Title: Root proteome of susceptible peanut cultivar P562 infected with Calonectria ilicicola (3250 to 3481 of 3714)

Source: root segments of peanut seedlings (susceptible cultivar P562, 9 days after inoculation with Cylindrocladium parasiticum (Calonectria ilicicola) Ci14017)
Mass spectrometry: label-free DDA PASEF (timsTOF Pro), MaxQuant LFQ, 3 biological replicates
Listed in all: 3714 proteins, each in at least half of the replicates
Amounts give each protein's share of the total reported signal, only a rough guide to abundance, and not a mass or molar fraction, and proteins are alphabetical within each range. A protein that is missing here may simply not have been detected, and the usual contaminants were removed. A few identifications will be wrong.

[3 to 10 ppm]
g3655.t1 autophagy-related protein 8f
RYQ79074.1 isoflavone 7-O-methyltransferase-like
RYQ80125.1 isoflavone reductase-like protein
RYQ80160.1 putative glucose-6-phosphate 1-epimerase
RYQ80688.1 uncharacterized acetyltransferase At3g50280-like
RYQ81366.1 ubiquinol oxidase 2, mitochondrial-like
RYQ81605.1 7-deoxyloganetic acid glucosyltransferase-like
RYQ82421.1 GPN-loop GTPase 1
RYQ82533.1 trans-resveratrol di-O-methyltransferase-like
RYQ82728.1 beta-xylosidase/alpha-L-arabinofuranosidase 1
RYQ82870.1 protein VACUOLELESS1, partial
RYQ85226.1 guanine nucleotide-binding protein alpha-1 subunit isoform X2
RYQ85298.1 ultraviolet-B receptor UVR8
RYQ86794.1 splicing factor U2af small subunit B-like
RYQ87026.1 WPP domain-interacting protein 1-like
RYQ87130.1 UDP-glycosyltransferase 74F2-like
RYQ87191.1 2-methoxy-6-polyprenyl-1,4-benzoquinol methylase, mitochondrial
RYQ88084.1 2-alkenal reductase (NADP(+)-dependent)-like
RYQ88121.1 NADH dehydrogenase [ubiquinone] 1 alpha subcomplex assembly factor 3-like
RYQ90361.1 autophagy-related protein 18a
RYQ92680.1 U-box domain-containing protein 14
RYQ92809.1 caffeoylshikimate esterase-like
RYQ92993.1 laccase-15-like
RYQ93206.1 callose synthase 9 isoform X1
RYQ93768.1 ATP-dependent Clp protease proteolytic subunit-related protein 1, chloroplastic
RYQ94048.1 pectin acetylesterase 9
RYQ95019.1 benzyl alcohol O-benzoyltransferase
RYQ95395.1 cytochrome P450 72A15-like
RYQ96137.1 probable glutathione S-transferase
RYQ96692.1 germinal center kinase 1-like
RYQ96720.1 extensin isoform X2
RYQ97648.1 peroxisome biogenesis protein 22-like
RYQ98080.1 receptor-like protein kinase HERK 1
RYQ99591.1 aspartic proteinase PCS1-like
RYR00192.1 plant UBX domain-containing protein 4-like isoform X1
RYR00404.1 protein JASON-like
RYR00608.1 putative BPI/LBP family protein At1g04970
RYR00755.1 nuclear pore complex protein NUP133
RYR01205.1 BSD domain-containing protein 1
RYR01498.1 DNA gyrase subunit B, chloroplastic/mitochondrial-like
RYR01807.1 calvin cycle protein CP12-2, chloroplastic-like
RYR01985.1 paladin
RYR02118.1 universal stress protein A-like protein
RYR02230.1 protein AUXIN RESPONSE 4
RYR04080.1 transcription elongation factor SPT6
RYR05188.1 eukaryotic translation initiation factor 4G-like isoform X1
RYR05513.1 nuclear pore complex protein NUP85
RYR06439.1 type IV inositol polyphosphate 5-phosphatase 3-like isoform X1
RYR08032.1 annexin D5-like
RYR08558.1 2-alkenal reductase (NADP(+)-dependent)-like
RYR08914.1 UDP-glycosyltransferase 89A2-like isoform X1
RYR09608.1 glutathione S-transferase U17-like isoform X2
RYR10174.1 uncharacterized N-acetyltransferase p20-like
RYR10192.1 putative 12-oxophytodienoate reductase 11
RYR10240.1 geraniol 8-hydroxylase-like
RYR11026.1 L-ascorbate oxidase homolog
RYR11408.1 serine/threonine-protein kinase BLUS1 isoform X2
RYR12398.1 reticuline oxidase-like protein, partial
RYR13420.1 methyltransferase-like protein 13
RYR13486.1 ATP-dependent zinc metalloprotease FTSH 2, chloroplastic
RYR14115.1 lecithin-cholesterol acyltransferase-like 4
RYR15548.1 GPI transamidase component PIG-S-like
RYR16625.1 glutamine--fructose-6-phosphate aminotransferase [isomerizing] 2
RYR16992.1 calmodulin-binding transcription activator 4 isoform X1
RYR17035.1 signal recognition particle subunit SRP72-like
RYR17500.1 copper-transporting ATPase PAA1, chloroplastic
RYR18300.1 ras-related protein RHN1-like
RYR18700.1 vacuolar protein sorting-associated protein 28 homolog 2
RYR18848.1 apoptotic chromatin condensation inducer in the nucleus
RYR19087.1 alternative NAD(P)H-ubiquinone oxidoreductase C1, chloroplastic/mitochondrial isoform X2
RYR19163.1 protein BONZAI 1-like
RYR19448.1 probable polygalacturonase
RYR20927.1 probable aminotransferase TAT2
RYR21225.1 exosome complex component RRP41-like
RYR21840.1 B-cell receptor-associated protein 31
RYR22319.1 rhodanese-like domain-containing protein 19, mitochondrial
RYR22898.1 membrane-associated 30 kDa protein, chloroplastic isoform X1
RYR23388.1 arogenate dehydratase/prephenate dehydratase 6, chloroplastic-like
RYR24317.1 pectinesterase
RYR26337.1 single-stranded DNA-binding protein, mitochondrial-like isoform X1
RYR27473.1 glutamyl-tRNA(Gln) amidotransferase subunit A, chloroplastic/mitochondrial
RYR28510.1 50S ribosomal protein L25
RYR30444.1 temperature-induced lipocalin-1-like
RYR32591.1 DNA ligase 1-like isoform X1
RYR32761.1 translation initiation factor eIF-2B subunit delta
RYR32763.1 probable transmembrane ascorbate ferrireductase 2
RYR32789.1 tryptophan synthase beta chain 2
RYR33375.1 probable acyl-activating enzyme 17, peroxisomal isoform X1
RYR33397.1 pseudouridine-5-phosphate glycosidase
RYR33693.1 replication factor C subunit 2-like
RYR33816.1 caffeic acid 3-O-methyltransferase-like
RYR34140.1 LOW QUALITY PROTEIN: methylesterase 17-like
RYR34261.1 centrosomal protein of 164 kDa isoform X1
RYR34447.1 glycoprotein 3-alpha-L-fucosyltransferase A
RYR34680.1 LIM domain-containing protein WLIM2b-like
RYR34717.1 probable aquaporin PIP-type 7a
RYR34759.1 LOW QUALITY PROTEIN: kxDL motif-containing protein 1
RYR35361.1 serine/threonine protein phosphatase 2A 59 kDa regulatory subunit B eta isoform-like
RYR35446.1 putative ribosome biogenesis GTPase RsgA
RYR35536.1 UDP-glucose:glycoprotein glucosyltransferase isoform X2
RYR36200.1 probable LRR receptor-like serine/threonine-protein kinase At3g47570
RYR36384.1 probable aspartyl aminopeptidase
RYR36795.1 ecotropic viral integration site 5 protein homolog
RYR36824.1 macrophage erythroblast attacher
RYR37747.1 conserved oligomeric Golgi complex subunit 1
RYR37764.1 bark storage protein A-like
RYR38252.1 probable inorganic phosphate transporter 1-3
RYR38398.1 protein SIEVE ELEMENT OCCLUSION B-like
RYR38910.1 LOW QUALITY PROTEIN: zeta-carotene desaturase, chloroplastic/chromoplastic
RYR38915.1 NADPH-dependent pterin aldehyde reductase
RYR40898.1 metallothiol transferase FosB-like
RYR40936.1 DCN1-like protein 4
RYR40987.1 phosducin-like protein 3
RYR41359.1 HMG1/2-like protein
RYR42672.1 probable serine/threonine-protein kinase At5g41260 isoform X1
RYR42950.1 superoxide dismutase
RYR43172.1 arogenate dehydratase/prephenate dehydratase 1, chloroplastic-like
RYR43575.1 anthocyanidin 3-O-glucoside 2-O-glucosyltransferase-like
RYR43769.1 hypothetical protein Ahy_A08g040166
RYR44418.1 plasma membrane ATPase 4-like
RYR44438.1 glucan endo-1,3-beta-glucosidase 5-like
RYR44681.1 probable glucan 1,3-alpha-glucosidase
RYR45017.1 phosphoenolpyruvate/phosphate translocator 1, chloroplastic-like
RYR45637.1 N-acetyl-D-glucosamine kinase
RYR45685.1 rhodanese-like/PpiC domain-containing protein 12, chloroplastic
RYR45689.1 splicing factor 3B subunit 6-like protein
RYR45801.1 protein TsetseEP-like
RYR45804.1 indole-3-acetaldehyde oxidase-like
RYR45971.1 uroporphyrinogen decarboxylase
RYR46112.1 codeine O-demethylase-like
RYR46737.1 sorting nexin 2B
RYR46769.1 U2 small nuclear ribonucleoprotein B 2 isoform X2
RYR46928.1 probable inactive receptor kinase At5g58300
RYR47056.1 acyl-coenzyme A thioesterase 13-like
RYR47180.1 calcium-transporting ATPase 1, chloroplastic
RYR47426.1 TRAF-type zinc finger domain-containing protein 1
RYR47760.1 replication factor C subunit 3
RYR48099.1 probable pectinesterase/pectinesterase inhibitor 61
RYR48330.1 cytochrome P450 82C4-like
RYR48620.1 probable diphthine methyl ester synthase
RYR48725.1 hypothetical protein Ahy_A07g034791
RYR49010.1 D-amino acid dehydrogenase
RYR49346.1 serine/threonine-protein kinase STE20-like isoform X1
RYR50257.1 cysteine-rich and transmembrane domain-containing protein A-like
RYR50350.1 probable glutathione S-transferase
RYR50585.1 ubiquitin domain-containing protein 1
RYR50702.1 golgin candidate 5-like
RYR51010.1 protein GPR107-like
RYR51170.1 protein FREE1-like
RYR51386.1 putative uridine kinase C227.14 isoform X1
RYR51455.1 tRNA (guanine-N(7)-)-methyltransferase non-catalytic subunit wdr4
RYR51670.1 zinc finger CCCH domain-containing protein 14-like
RYR51963.1 transcription factor HBP-1b(c38)-like isoform X2
RYR52276.1 proline--tRNA ligase, cytoplasmic
RYR52357.1 S-adenosylmethionine synthase 1-like
RYR52375.1 importin subunit alpha-4
RYR52466.1 rapid alkalinization factor
RYR52590.1 mediator-associated protein 1
RYR53399.1 FAD synthase
RYR53629.1 COP9 signalosome complex subunit 2-like
RYR53814.1 50S ribosomal protein L25
RYR54107.1 WD repeat-containing protein LWD1
RYR54147.1 UDP-glucose flavonoid 3-O-glucosyltransferase 7-like
RYR54157.1 potassium transporter 4
RYR55354.1 phospholipid hydroperoxide glutathione peroxidase, chloroplastic-like
RYR55814.1 E3 ubiquitin-protein ligase RNF170
RYR57370.1 probable ADP-ribosylation factor GTPase-activating protein AGD14
RYR57970.1 cyanogenic beta-glucosidase-like
RYR59173.1 2-hydroxyisoflavanone dehydratase-like
RYR59361.1 tetratricopeptide repeat protein 1-like
RYR59541.1 protein NLRC3
RYR60334.1 ribosome biogenesis protein BRX1-like
RYR60350.1 LOW QUALITY PROTEIN: kanadaptin
RYR60502.1 LYR motif-containing protein 4
RYR60508.1 chaperone protein ClpB3, chloroplastic
RYR61647.1 40S ribosomal protein S25-3-like
RYR62525.1 DNA-directed RNA polymerases II, IV and V subunit 3-like
RYR62898.1 mitochondrial amidoxime-reducing component 1-like
RYR63803.1 protein FAM91A1-like isoform X1
RYR64288.1 urease accessory protein G
RYR64552.1 eukaryotic translation initiation factor 4B2-like
RYR65361.1 centromere protein V
RYR65457.1 ARF guanine-nucleotide exchange factor GNOM-like
RYR65539.1 nudix hydrolase 15, mitochondrial-like isoform X1
RYR66008.1 alanine--glyoxylate aminotransferase 2 homolog 1, mitochondrial
RYR66827.1 NEDD8 ultimate buster 1-like
RYR66950.1 inositol oxygenase 2
RYR67577.1 spermidine hydroxycinnamoyl transferase-like
RYR68263.1 peptide-N4-(N-acetyl-beta-glucosaminyl)asparagine amidase A
RYR68391.1 UDP-glycosyltransferase 89B1-like
RYR68803.1 activating signal cointegrator 1 complex subunit 2 homolog
RYR68986.1 zeatin O-glucosyltransferase-like
RYR69236.1 importin subunit alpha-9 isoform X1
RYR69317.1 adenylate kinase, chloroplastic
RYR69452.1 putative amidase C869.01
RYR69489.1 probable glycerol-3-phosphate dehydrogenase
RYR69598.1 cytochrome P450 81E8-like
RYR70082.1 proteasome assembly chaperone 2 isoform X2
RYR70381.1 aquaporin PIP2-7-like
RYR71247.1 tankyrase-1
RYR71256.1 UDP-glycosyltransferase 73C1-like
RYR71295.1 60S ribosomal protein L24
RYR71527.1 phosphoglycerate mutase-like protein 1
RYR71537.1 L-galactose dehydrogenase
RYR71609.1 universal stress protein A-like protein
RYR72063.1 ATP-dependent DNA helicase 2 subunit KU80
RYR72181.1 axial regulator YABBY 1
RYR72321.1 protein transport protein Sec61 subunit gamma
RYR72749.1 uricase-2 isozyme 2-like
RYR72852.1 delta-1-pyrroline-5-carboxylate synthase-like isoform X1
RYR73564.1 intron-binding protein aquarius isoform X2
RYR74135.1 50S ribosomal protein L23
RYR74573.1 rho GDP-dissociation inhibitor 1-like
RYR75020.1 pH-response regulator protein palA/RIM20-like
RYR75360.1 dynamin-related protein 1E-like
RYR75462.1 PI-PLC X-box domain-containing protein DDB_G0293730
RYR75965.1 guanine deaminase-like
RYR76052.1 DEAD-box ATP-dependent RNA helicase 21
RYR76630.1 coiled-coil domain-containing protein SCD2-like isoform X1
RYR76896.1 nuclear pore complex protein NUP43
RYR77283.1 oligouridylate-binding protein 1-like
RYR77344.1 tankyrase-1
RYR77885.1 bifunctional dTDP-4-dehydrorhamnose 3,5-epimerase/dTDP-4-dehydrorhamnose reductase-like
RYR78453.1 peptidyl-prolyl cis-trans isomerase PASTICCINO1
RYR78647.1 protein FAM136A-like
RYR78784.1 30S ribosomal protein S16-like
RYR79346.1 cysteine-rich receptor-like protein kinase 2 isoform X1
RYR79758.1 WEB family protein At5g55860-like
RYR79918.1 nuclear pore complex protein NUP107 isoform X1
RYR79985.1 histone deacetylase 19
RYR80023.1 UPF0261 protein SACE_5696 isoform X2
RYR80091.1 GDSL esterase/lipase At2g23540